## Proteins from human SH-SY5Y cell extract captured by non-hydrolyzable phospho-S65 ubiquitin versus empty beads

Ubiquitin phosphorylated at serine 65 by PINK1 acts as a signal in damaged-mitochondria clearance by activating Parkin. Because phosphatases in a cell extract could remove the phosphate, a Strep-tagged ubiquitin with a non-hydrolyzable phosphonate mimic at position 65 was immobilized and incubated with SH-SY5Y neuroblastoma cell extract. Bound proteins were compared with empty beads by label-free mass spectrometry.

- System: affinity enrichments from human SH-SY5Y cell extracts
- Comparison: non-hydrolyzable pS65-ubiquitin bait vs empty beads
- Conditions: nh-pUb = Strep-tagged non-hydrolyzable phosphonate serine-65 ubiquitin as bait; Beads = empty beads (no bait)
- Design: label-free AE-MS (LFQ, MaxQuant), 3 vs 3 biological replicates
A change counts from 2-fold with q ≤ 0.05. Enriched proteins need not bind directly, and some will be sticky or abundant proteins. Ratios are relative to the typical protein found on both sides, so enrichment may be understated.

Of 823 proteins tested, 48 were enriched.

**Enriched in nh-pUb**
- Ubiquitin thioesterase OTUB1 (OTUB1) [Q96FW1] | 8100×
- Ubiquitin-like modifier-activating enzyme 6 (UBA6) [A0AVT1] | 4600×
- Ubiquitin carboxyl-terminal hydrolase 5 (USP5) [P45974] | 2700×
- Ubiquitin carboxyl-terminal hydrolase isozyme L1 (UCHL1) [P09936] | 390×
- E3 ubiquitin-protein ligase UBR2 (UBR2) [Q8IWV8] | 350×
- Ubiquitin-like modifier-activating enzyme 1 (UBA1) [P22314] | 180×
- ATPase WRNIP1 (WRNIP1) [Q96S55] | 100×
- TRPM8 channel-associated factor 1 (TCAF1) [Q9Y4C2] | 95×
- E3 ubiquitin-protein ligase RAD18 (RAD18) [Q9NS91] | 85×
- Ubiquitin-conjugating enzyme E2 L3 (UBE2L3/UBE2L5) [P68036] | 55×
- Ubiquitin-conjugating enzyme E2 K (UBE2K) [P61086] | 52×
- E3 ubiquitin-protein ligase UBR5 (UBR5) [O95071] | 32×
- Ubiquitin-conjugating enzyme E2 N (UBE2N/UBE2NL) [P61088] | 30×
- E3 ubiquitin-protein ligase HUWE1 (HUWE1) [Q7Z6Z7] | 25×
- Lys-63-specific deubiquitinase BRCC36 (BRCC3) [P46736] | 22×
- Probable E3 ubiquitin-protein ligase HERC4 (HERC4) [Q5GLZ8] | 16×
- Large proline-rich protein BAG6 (BAG6) [P46379] | 14×
- E3 ubiquitin-protein ligase UBR4 (UBR4) [Q5T4S7] | 13×
- E3 ubiquitin-protein ligase UBR3 (UBR3) [Q6ZT12] | 7×
- Huntingtin-interacting protein 1 (HIP1) [O00291] | 5.9×
- E3 ubiquitin-protein ligase BRE1A (RNF20) [Q5VTR2] | 4.3×
- Ubiquitin-protein ligase E3C (UBE3C) [Q15386] | 3.4×
- 26S proteasome regulatory subunit 7 (PSMC2) [P35998] | 3×
- 26S proteasome non-ATPase regulatory subunit 7 (PSMD7) [P51665] | 3×
- 26S proteasome regulatory subunit 10B (PSMC6) [P62333] | 2.8×
- 26S proteasome non-ATPase regulatory subunit 3 (PSMD3) [O43242] | 2.8×
- 26S proteasome regulatory subunit 4 (PSMC1) [P62191] | 2.7×
- 26S proteasome non-ATPase regulatory subunit 2 (PSMD2) [Q13200] | 2.6×
- 26S proteasome non-ATPase regulatory subunit 4 (PSMD4) [P55036] | 2.6×
- 26S proteasome non-ATPase regulatory subunit 11 (PSMD11) [O00231] | 2.5×
- 26S proteasome regulatory subunit 6B (PSMC4) [P43686] | 2.5×
- 26S proteasome non-ATPase regulatory subunit 1 (PSMD1) [Q99460] | 2.4×
- 26S proteasome regulatory subunit 8 (PSMC5) [P62195] | 2.1×

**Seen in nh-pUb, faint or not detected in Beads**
- Ubiquitin-conjugating enzyme E2 D2 (UBE2D2) [P62837] | 3/3 replicates
- Ubiquitin carboxyl-terminal hydrolase 3 (USP3) [Q9Y6I4] | 3/3 replicates
- Ubiquitin carboxyl-terminal hydrolase isozyme L3 (UCHL3) [P15374] | 3/3 replicates
- Protein deacetylase HDAC6 (HDAC6) [Q9UBN7] | 3/3 replicates
- Ubiquitin-conjugating enzyme E2 A (UBE2A) [P49459] | 3/3 replicates
- E3 ubiquitin-protein ligase RNF25 (RNF25) [Q96BH1] | 3/3 replicates
- Ubiquitin-conjugating enzyme E2 E1 (UBE2E1) [P51965] | 3/3 replicates
- E3 ubiquitin-protein ligase HECTD1 (HECTD1) [Q9ULT8] | 3/3 replicates
- BRISC and BRCA1-A complex member 1 (BABAM1) [Q9NWV8] | 3/3 replicates
- Rab5 GDP/GTP exchange factor (RABGEF1) [Q9UJ41] | 3/3 replicates
- E3 ubiquitin-protein ligase RLIM (RLIM) [Q9NVW2] | 3/3 replicates
- TNF receptor-associated factor 2 (TRAF2) [Q12933] | 3/3 replicates
- E3 ubiquitin-protein ligase RNF216 (RNF216) [Q9NWF9] | 3/3 replicates
- Ubiquitin-protein ligase E3A (UBE3A) [Q05086] | 3/3 replicates
- (E3-independent) E2 ubiquitin-conjugating enzyme (UBE2O) [Q9C0C9] | 3/3 replicates

E1 enzymes, deubiquitinases (OTUB1, USP5, UCHL1), E2s and E3 ligases such as UBR2, UBR5, HUWE1 and RNF216 are captured. Several 26S proteasome regulatory subunits are enriched weakly, about 2.4- to 3-fold.